Toxoplasma gondii TGGT1_230960, putative splicing factor 3b, subunit 3

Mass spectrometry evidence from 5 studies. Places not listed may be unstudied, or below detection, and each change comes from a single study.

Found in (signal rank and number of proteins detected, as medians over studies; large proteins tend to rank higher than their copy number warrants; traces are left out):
- tachyzoites; rank 450 of 4400 (3 studies, 220 to 480)
- cultured cells; rank 390 of 2600 (1 study)

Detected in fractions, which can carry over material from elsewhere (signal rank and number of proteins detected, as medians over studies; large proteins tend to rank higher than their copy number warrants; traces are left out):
- tachyzoites, secreted proteins; rank 180 of 610 (1 study)